## BCAL0080 Cytochrome in Burkholderia cenocepacia [B4EF33]

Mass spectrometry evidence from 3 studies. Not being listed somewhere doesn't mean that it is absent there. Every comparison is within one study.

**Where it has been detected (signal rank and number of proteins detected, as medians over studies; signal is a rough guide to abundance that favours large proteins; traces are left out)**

- cultured cells | rank 820 of 2600 (3 studies, 620 to 2100)

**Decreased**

- pglL deletion vs wild type [Burkholderia cenocepacia K56-2 whole cells grown in LB]: 1.6x (n=5)
- OGC deletion vs wild type [Burkholderia cenocepacia K56-2 whole cells grown in LB]: 1.8x (n=5)
- pglL and OGC double deletion vs wild type [Burkholderia cenocepacia K56-2 whole cells grown in LB]: 1.7x (n=5)